**Sus scrofa CD55 Sushi domain-containing protein**

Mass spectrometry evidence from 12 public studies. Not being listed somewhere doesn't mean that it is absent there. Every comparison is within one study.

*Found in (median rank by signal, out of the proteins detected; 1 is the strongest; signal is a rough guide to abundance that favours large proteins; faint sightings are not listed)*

- artery; no. 220 of 2100 (1 study)
- blood plasma; no. 260 of 1000 (1 study)
- vocal fold; no. 840 of 1600 (1 study)
- lung; no. 2200 of 4600 (1 study)
- pituitary gland; no. 2900 of 6400 (1 study)
- pancreatic ductal organoids; no. 3500 of 8300 (1 study)
- lung; no. 3300 of 6100 (1 study)
- endometrium; no. 3100 of 5100 (1 study)
- anterior pituitary cells; no. 3700 of 6400 (1 study)
- pancreas; no. 4200 of 6900 (1 study)

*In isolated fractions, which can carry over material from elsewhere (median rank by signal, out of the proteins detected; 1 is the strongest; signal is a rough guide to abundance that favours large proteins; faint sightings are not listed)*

- artery, decellularized extracellular matrix; no. 180 of 2400 (1 study)
- blood plasma, depleted of abundant proteins; no. 240 of 1100 (1 study)
- stomach, decellularized extracellular matrix; no. 190 of 660 (1 study)

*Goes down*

- abdominal sepsis with early APRV vs sham laparotomy — blood plasma of female Yorkshire pigs depleted of abundant proteins, 36 h into the experiment — 1.5× (n=4)